Title: Proteins co-purifying with a platform-motif mutant of GFP-tagged TPLATE from Arabidopsis thaliana seedlings, compared with untagged Col-0

TPLATE is a core subunit of the plant TPLATE complex (TPC), an octameric adaptor for clathrin-mediated endocytosis. This version of GFP-tagged TPLATE carries amino-acid substitutions in a motif termed the platform motif (PFM). The tagged protein was immunoprecipitated with anti-GFP beads from 4-day-old seedlings, with untagged Col-0 seedlings as the control for nonspecific binding.

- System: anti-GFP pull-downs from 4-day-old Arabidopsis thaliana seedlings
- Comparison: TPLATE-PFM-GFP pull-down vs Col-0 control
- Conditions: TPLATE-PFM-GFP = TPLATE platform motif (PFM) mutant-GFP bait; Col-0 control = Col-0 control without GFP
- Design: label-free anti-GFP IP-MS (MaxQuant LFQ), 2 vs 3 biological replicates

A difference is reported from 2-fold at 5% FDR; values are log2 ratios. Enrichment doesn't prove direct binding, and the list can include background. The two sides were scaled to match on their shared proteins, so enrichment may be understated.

Of 239 proteins compared, 1 was enriched.

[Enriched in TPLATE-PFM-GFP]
gene	name	log2_fold_change
TPLATE	Protein TPLATE	+10.0

The bait itself is enriched over the control, but the other TPC subunits do not reach significance. The mutant bait was recovered at a much lower and more variable level than unmodified TPLATE-GFP, and only two mutant replicates were measured, so weak recovery and low power may add to the loss of detectable partners.